== COS9 – Protein COS9, Saccharomyces cerevisiae ==

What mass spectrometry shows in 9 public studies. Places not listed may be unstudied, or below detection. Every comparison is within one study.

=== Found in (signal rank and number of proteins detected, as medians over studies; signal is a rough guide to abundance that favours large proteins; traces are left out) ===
- cultured cells [rank 2200 of 4200 (3 studies, 1000 to 2300)]

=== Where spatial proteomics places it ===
- endosome [yeast cells]

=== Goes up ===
- tunicamycin (4 h) vs untreated — wild-type Saccharomyces cerevisiae cells grown in SCD medium — 1.6x (n=4)
- 2 h glycerol at 37°C vs glucose, wild type — Saccharomyces cerevisiae BY4741 cells — 1.6x (n=4)
- 8 mM DTT (2 h) vs untreated — whole-cell homogenate of Saccharomyces cerevisiae (strain SSY122) cells grown in SCD medium — 2.3x (n=3)

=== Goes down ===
- Zeocin vs untreated, in wild-type cells — chromatin fraction of alpha-factor G1-arrested Saccharomyces cerevisiae cells — 1.3x (n=3)
- desiccated and rehydrated soluble fraction vs total lysate — clarified lysate of Saccharomyces cerevisiae BY4742 cells from log-phase culture — 4.5x (n=3)
- 37 °C vs 23 °C in wild type — mitochondria isolated from Saccharomyces cerevisiae YPH499 cells — 1.5x (n=4)